# MRPL13 (Uncharacterized protein) in Gallus gallus [A0A1D5PRK3]

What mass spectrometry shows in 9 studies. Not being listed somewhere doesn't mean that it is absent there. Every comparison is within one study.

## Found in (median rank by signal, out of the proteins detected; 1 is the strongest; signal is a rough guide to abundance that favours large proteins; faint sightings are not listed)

* midbrain	#1200 of 5800 (1 study)
* chondrogenic micromass culture	#1400 of 5900 (1 study)
* liver	#1100 of 3300 (2 studies, 670 to 1500)
* DT40 cells	#2000 of 5100 (2 studies, 1600 to 2500)
* brain	#2300 of 6300 (1 study)
* bursa of Fabricius (Gallus gallus with Reticuloendotheliosis virus)	#2500 of 5600 (1 study)

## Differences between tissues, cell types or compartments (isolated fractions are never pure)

* migrasomes (trypsin) vs cell body, in Gallus gallus embryo cells: 2x higher (n=2)